# rpmB (Large ribosomal subunit protein bL28) in Pseudomonas putida

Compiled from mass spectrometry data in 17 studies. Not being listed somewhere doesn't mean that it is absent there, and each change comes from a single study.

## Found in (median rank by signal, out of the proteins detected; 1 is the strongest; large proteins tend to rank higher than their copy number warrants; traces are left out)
cultured cells | rank 210 of 2000 (16 studies, middle half 140 to 240)

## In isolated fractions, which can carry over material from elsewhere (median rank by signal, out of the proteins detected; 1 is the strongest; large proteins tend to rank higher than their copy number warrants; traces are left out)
cultured cells, membranes | rank 190 of 2400 (1 study)

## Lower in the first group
acetate vs glucose as carbon source — Pseudomonas putida KT2440 wild-type strain cultures — 1.9-fold (n=3)
48 h vs 8 h in deepwell plates — Pseudomonas putida KT2440 engineered strain 2595 — 1.8-fold (n=3)
CRISPRi of PP_0812, PP_0815 vs control strain — Pseudomonas putida KT2440 isoprenol-producing CRISPRi strains — 1.6-fold (n=3)
CRISPRi of PP_0813, PP_0814, PP_1769 vs control strain — Pseudomonas putida KT2440 isoprenol-producing CRISPRi strains — 1.6-fold (n=3)
CRISPRi of PP_0813, PP_0815, PP_1317 vs control strain — Pseudomonas putida KT2440 isoprenol-producing CRISPRi strains — 1.9-fold (n=3)
CRISPRi PP_0368+PP_0751+PP_0812+PP_0815 vs control strain — Pseudomonas putida KT2440 CRISPRi strains engineered for isoprenol production — 1.6-fold (n=3)
CRISPRi PP_0368+PP_0812+PP_0815+PP_2136 vs control strain — Pseudomonas putida KT2440 CRISPRi strains engineered for isoprenol production — 1.5-fold (n=3)
CRISPRi PP_0812+PP_0815+PP_4189 vs control strain — Pseudomonas putida KT2440 CRISPRi strains engineered for isoprenol production — 1.6-fold (n=3)
CRISPRi PP_0813+PP_0814+PP_0815 vs control strain — Pseudomonas putida KT2440 CRISPRi strains engineered for isoprenol production — 2-fold (n=3)